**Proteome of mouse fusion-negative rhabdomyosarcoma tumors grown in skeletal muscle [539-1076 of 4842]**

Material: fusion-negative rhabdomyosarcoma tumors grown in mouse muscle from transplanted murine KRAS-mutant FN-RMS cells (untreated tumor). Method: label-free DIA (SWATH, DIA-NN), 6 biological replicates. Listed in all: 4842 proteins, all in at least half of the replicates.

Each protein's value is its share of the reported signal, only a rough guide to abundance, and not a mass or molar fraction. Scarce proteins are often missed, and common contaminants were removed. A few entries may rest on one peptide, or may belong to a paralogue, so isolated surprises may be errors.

Cand1: 0.037%; Sars1: 0.037%; Tardbp: 0.037%; Vat1: 0.037%; Hspa2: 0.037%; Ifitm3: 0.037%; Fbl: 0.037%; Rars1: 0.037%; Nedd8: 0.037%; Ppid: 0.036%; Atp5po: 0.036%; Anp32e: 0.036%; Arhgdib: 0.036%; Hspa4: 0.036%; Myadm: 0.036%; Naa15: 0.036%; Acad9: 0.036%; Erh: 0.036%; Ddx39b: 0.036%; Cycs: 0.036%; Smurf1: 0.036%; Ddost: 0.036%; Mybbp1a: 0.036%; Rtn4: 0.036%; Cdk1: 0.036%; Psmb6: 0.035%.
Fxr2: 0.035%; H2-L: 0.035%; Pls3: 0.035%; Atxn2l: 0.035%; Dnajc11: 0.035%; Iqgap1: 0.035%; Hat1: 0.035%; Atp5pd: 0.035%; Fgg: 0.035%; Sh3bgrl3: 0.035%; Smarcc2: 0.035%; Ssb: 0.035%; Vapa: 0.035%; Lims1: 0.035%; Cse1l: 0.035%; Tufm: 0.035%; Tuba1a: 0.035%; Khsrp: 0.035%; Tmed9: 0.035%; Eif1ax: 0.035%; Myo1c: 0.035%; Fth1: 0.035%; Cttn: 0.035%; Txnl1: 0.035%; Atp5mf: 0.034%; Snrpd1: 0.034%.
Stmn1: 0.034%; Rps29: 0.034%; Ruvbl1: 0.034%; Ndufs7: 0.034%; Sub1: 0.034%; Xdh: 0.034%; Tfg: 0.034%; Casp3: 0.034%; Vps35: 0.034%; Fh: 0.034%; Sh3bgrl: 0.034%; Aco2: 0.034%; Psmc1: 0.034%; Rab8a: 0.034%; Akr1a1: 0.034%; Dnph1: 0.034%; Lamb1: 0.034%; Prps1: 0.034%; Elavl1: 0.033%; Cnbp: 0.033%; Anxa6: 0.033%; Tomm34: 0.033%; Rab2a: 0.033%; Lgmn: 0.033%; Txndc17: 0.033%; Cndp2: 0.033%.
Rbmx: 0.033%; Apex1: 0.033%; Psmd12: 0.033%; Epb41: 0.033%; Itgb1: 0.033%; Grpel1: 0.033%; Atp5mj: 0.033%; Sptan1: 0.033%; Rnf213: 0.033%; Nars1: 0.033%; Pla2g4a: 0.033%; Psme2: 0.033%; Anxa4: 0.032%; Cavin1: 0.032%; Magoh: 0.032%; Aldh9a1: 0.032%; Eif2s3x: 0.032%; Surf4: 0.032%; Tspo: 0.032%; Lrg1: 0.032%; Ddx23: 0.032%; Eif3c: 0.032%; Dnttip2: 0.031%; Alyref: 0.031%; Cacybp: 0.031%; Fbn1: 0.031%.
Nutf2: 0.031%; Tpr: 0.031%; Gars1: 0.031%; Thyn1: 0.031%; Eif4e: 0.031%; Septin11: 0.031%; Hdac6: 0.031%; Wdr5: 0.031%; Fermt2: 0.031%; Eif3j1: 0.031%; Txndc5: 0.031%; Ewsr1: 0.031%; Esyt1: 0.031%; Rcn1: 0.031%; Acat1: 0.03%; Atp5f1e: 0.03%; Acot7: 0.03%; Hsd17b12: 0.03%; Copb1: 0.03%; Psmd11: 0.03%; Ints8: 0.03%; Dhx9: 0.03%; Uqcrc1: 0.03%; Atp1a1: 0.03%; Gnpnat1: 0.03%; Chmp3: 0.03%.
Cdc37: 0.03%; Poldip3: 0.03%; Nid1: 0.03%; Psmb10: 0.03%; Dlat: 0.03%; Capn2: 0.03%; Fubp1: 0.03%; Copb2: 0.029%; Dnajc10: 0.029%; Adsl: 0.029%; Pigu: 0.029%; Atp5me: 0.029%; Hadh: 0.029%; Vcam1: 0.029%; Eif3d: 0.029%; Got1: 0.029%; Ube2k: 0.029%; Pbxip1: 0.029%; Ndufa4: 0.029%; Lasp1: 0.029%; Dlg1: 0.029%; Eif3i: 0.029%; Abracl: 0.029%; Otub1: 0.029%; Dhx15: 0.029%; Timm21: 0.029%.
Rbm8a: 0.028%; Sarnp: 0.028%; Dut: 0.028%; Umps: 0.028%; Acadm: 0.028%; Sco2: 0.028%; Sec22b: 0.028%; Ddb1: 0.028%; Gm2a: 0.028%; Actr1a: 0.028%; Slc25a24: 0.028%; Cyrib: 0.028%; Sec31a: 0.028%; Srrt: 0.028%; Lgals3: 0.028%; Mdp1: 0.028%; Dlst: 0.028%; Psmc3: 0.027%; G6pdx: 0.027%; Mat2a: 0.027%; H2-Q10: 0.027%; Psmd6: 0.027%; Pdlim1: 0.027%; Tpd52l2: 0.027%; Atp5mg: 0.027%; Fasn: 0.027%.
Etf1: 0.027%; Xpo1: 0.027%; Cnn2: 0.027%; Mrpl15: 0.027%; Eif4a3: 0.027%; Zc3hav1: 0.027%; Eif3e: 0.027%; Pdcd6ip: 0.027%; Caprin1: 0.027%; Rps6ka3: 0.027%; Cox5a: 0.027%; Gpx1: 0.027%; Xpo5: 0.027%; Tpd52: 0.026%; Mest: 0.026%; Sri: 0.026%; Pafah1b2: 0.026%; Dctn2: 0.026%; Galk1: 0.026%; Sdha: 0.026%; Uba2: 0.026%; Fabp4: 0.026%; Cdk5rap3: 0.026%; Coro1a: 0.026%; Sf3b3: 0.026%; Rrbp1: 0.026%.
Mcm2: 0.026%; Tars1: 0.026%; Clip1: 0.026%; Pgm2l1: 0.026%; Glo1: 0.026%; U2af1: 0.026%; U2af2: 0.026%; Wdr12: 0.026%; Ctsc: 0.026%; Mfap2: 0.026%; Erp29: 0.026%; Ube2m: 0.026%; Fbxo22: 0.026%; Itgb6: 0.025%; Asph: 0.025%; Pgls: 0.025%; Ap2b1: 0.025%; Arhgef1: 0.025%; Slc25a17: 0.025%; Psmd13: 0.025%; Iars2: 0.025%; Cyc1: 0.025%; Mcm7: 0.025%; Lars1: 0.025%; Prps2: 0.025%; Abce1: 0.025%.
Cast: 0.025%; Map1b: 0.025%; Ostc: 0.025%; Acadl: 0.025%; Sec23ip: 0.025%; Psmd14: 0.025%; G3bp1: 0.025%; Hdac1: 0.025%; Snx3: 0.025%; Gspt1: 0.025%; Uqcrc2: 0.025%; Col6a3: 0.025%; Gtf2i: 0.025%; Kdsr: 0.025%; Wnk1: 0.025%; Mthfd1l: 0.025%; Zyx: 0.024%; Psip1: 0.024%; Lta4h: 0.024%; Pdhb: 0.024%; Eif4b: 0.024%; Prmt5: 0.024%; Lss: 0.024%; Gstm1: 0.024%; Ppm1b: 0.024%; Dld: 0.024%.
Snrpg: 0.024%; Afdn: 0.024%; Igf2r: 0.024%; Anxa11: 0.024%; Rbm39: 0.024%; Ca2: 0.024%; Fgb: 0.024%; Fkbp5: 0.024%; Csrp2: 0.024%; Ipo5: 0.024%; Tns1: 0.024%; Dab2: 0.024%; Pygb: 0.024%; Bsg: 0.024%; Gmps: 0.024%; Fkbp10: 0.024%; Arl8a: 0.024%; Nop56: 0.024%; Snx2: 0.023%; Ubfd1: 0.023%; Pds5a: 0.023%; Tbca: 0.023%; Ipo4: 0.023%; Atxn10: 0.023%; Snrnp70: 0.023%; Tubal3: 0.023%.
Eif2s2: 0.023%; Cd9: 0.023%; Bclaf1: 0.023%; Ppa2: 0.023%; Ppp1ca: 0.023%; Pdha1: 0.023%; Me2: 0.023%; Hsd17b10: 0.023%; Ap2s1: 0.023%; Ugdh: 0.023%; Ppan: 0.023%; Hdlbp: 0.023%; Rab6a: 0.023%; Akr1b8: 0.023%; Cul4b: 0.023%; Lbr: 0.023%; Eftud2: 0.023%; Ezr: 0.023%; Siglec1: 0.023%; Ighg1: 0.023%; Abcb9: 0.023%; Snu13: 0.023%; Cd63: 0.023%; Mrps30: 0.023%; Cops4: 0.023%; Prpf19: 0.022%.
Eif3f: 0.022%; Ppp4c: 0.022%; Eloc: 0.022%; Ppic: 0.022%; Nup93: 0.022%; Bri3bp: 0.022%; Hprt1: 0.022%; Calm1/Calm2/Calm3: 0.022%; Hk1: 0.022%; Capza1: 0.022%; Naga: 0.022%; Matr3: 0.022%; Hyou1: 0.022%; Tmed10: 0.022%; Hsph1: 0.022%; Rpl39: 0.022%; Psmc5: 0.022%; Psmb5: 0.022%; Etfa: 0.022%; Cfl2: 0.022%; Fdps: 0.022%; Atp1a2: 0.022%; Fxr1: 0.022%; Alox5ap: 0.022%; Maoa: 0.022%; Psmd3: 0.022%.
Acly: 0.022%; Sae1: 0.022%; Naxe: 0.022%; Ssr3: 0.022%; Echs1: 0.022%; Myof: 0.022%; Anxa7: 0.022%; Tra2b: 0.022%; Wac: 0.022%; Adss2: 0.022%; Rab1b: 0.022%; Dnaja2: 0.022%; Cpsf7: 0.022%; Gnpda1: 0.022%; Reep5: 0.022%; Gstm2: 0.022%; Etfb: 0.022%; Mri1: 0.022%; Arap1: 0.022%; Tfrc: 0.021%; Hadhb: 0.021%; Orm1: 0.021%; Ankfy1: 0.021%; Sqor: 0.021%; Snrnp200: 0.021%; Mcm5: 0.021%.
Tsnax: 0.021%; Fam98b: 0.021%; Rpl37a: 0.021%; Aco1: 0.021%; Srsf5: 0.021%; Rai14: 0.021%; As3mt: 0.021%; Rcn3: 0.021%; Hcfc1: 0.021%; Ctss: 0.021%; Snrpf: 0.021%; Hp1bp3: 0.021%; Ssr4: 0.021%; P4ha1: 0.021%; Pafah1b1: 0.021%; Tm9sf4: 0.021%; Cfh: 0.021%; Psmd2: 0.021%; Psmc4: 0.021%; Ptpn11: 0.021%; Vps16: 0.021%; Coro1c: 0.021%; Asah1: 0.021%; Prkar1a: 0.021%; Srrm2: 0.021%; Immt: 0.021%.
Slc16a1: 0.021%; Sh3gl1: 0.021%; Arcn1: 0.021%; Xab2: 0.021%; Eef1a2: 0.021%; Fga: 0.021%; Rsu1: 0.021%; Sntb2: 0.021%; Rab14: 0.021%; Cmpk2: 0.021%; Slc4a1ap: 0.021%; Anxa3: 0.021%; Idh3a: 0.02%; Aqp1: 0.02%; Tmtc3: 0.02%; Ank3: 0.02%; Pafah1b3: 0.02%; Tcerg1: 0.02%; Hmgb3: 0.02%; Cisd1: 0.02%; Ddx1: 0.02%; Fermt3: 0.02%; Cad: 0.02%; Swap70: 0.02%; Eif4g2: 0.02%; Syf2: 0.02%.
Ostf1: 0.02%; Cpt1a: 0.02%; C1qbp: 0.02%; Rcc1: 0.02%; Mta2: 0.02%; Usp9x: 0.02%; Aars1: 0.02%; Tgm2: 0.02%; Tomm70: 0.02%; Sec13: 0.02%; Nudcd1: 0.02%; Vps18: 0.02%; Prkaca: 0.02%; Pfas: 0.02%; Aasdhppt: 0.02%; Yars1: 0.02%; Eif3k: 0.02%; Lrp1: 0.02%; Hadha: 0.02%; M6pr: 0.02%; Nasp: 0.02%; Stt3a: 0.019%; Ass1: 0.019%; Ptpn6: 0.019%; Ifi205a: 0.019%; Nsfl1c: 0.019%.
Dazap1: 0.019%; Eif3g: 0.019%; Sec24d: 0.019%; Dnajc8: 0.019%; Ak4: 0.019%; Xrn2: 0.019%; Vbp1: 0.019%; Rap2b: 0.019%; Chmp4b: 0.019%; Tcof1: 0.019%; Rhob: 0.019%; Rwdd1: 0.019%; Znf207: 0.019%; Eif3h: 0.019%; Ctps1: 0.019%; Blvra: 0.019%; Tecr: 0.019%; Snx1: 0.019%; Stat1: 0.019%; Atp5mk: 0.019%; Mcm4: 0.019%; Suclg1: 0.019%; Tubb4a: 0.019%; Ptk7: 0.019%; Prdx3: 0.019%; Psmb8: 0.019%.
Rdx: 0.019%; Ktn1: 0.019%; Cyb5b: 0.019%; Qars1: 0.019%; Csnk2b: 0.019%; Mogs: 0.019%; Tpp1: 0.019%; Papss1: 0.019%; Macf1: 0.019%; Psmd9: 0.019%; Stoml2: 0.019%; Ubl5: 0.019%; Cpne3: 0.019%; Vps29: 0.019%; Nolc1: 0.019%; Fnbp1: 0.019%; Yme1l1: 0.019%; Copg1: 0.019%; Ppp2r2a: 0.019%; Pycr2: 0.019%; Ap2a2: 0.018%; Hars1: 0.018%; Rtn3: 0.018%; Aebp1: 0.018%; Fkbp11: 0.018%; Cyfip1: 0.018%.
Ppig: 0.018%; Aldh18a1: 0.018%; Rprd1b: 0.018%; Rangap1: 0.018%; Adprh: 0.018%; Cox5b: 0.018%; Ipo7: 0.018%; Timm23: 0.018%; Plpbp: 0.018%; Nudt21: 0.018%; Dek: 0.018%; Slc35f6: 0.018%; Elp4: 0.018%; Rer1: 0.018%; Sptbn1: 0.018%; Ilf3: 0.018%; Parp3: 0.018%; Scp2: 0.018%; Txnrd1: 0.018%; Col12a1: 0.018%; Col1a1: 0.018%; Elp2: 0.018%; Slc25a1: 0.018%; Npepps: 0.018%; Uchl5: 0.018%; Pepd: 0.018%.
Thop1: 0.018%; Dst: 0.018%; Tomm40: 0.018%; Tapbp: 0.018%; Casp6: 0.018%; Ehd1: 0.018%; Ddx17: 0.018%; Rtcb: 0.018%; Gdi1: 0.018%; Sap18: 0.018%; Ctbp2: 0.018%; Usp14: 0.018%; Ralb: 0.018%; Pitrm1: 0.018%; Syngr2: 0.018%; Rap1gds1: 0.018%; Tes: 0.018%; Bcl2l1: 0.018%.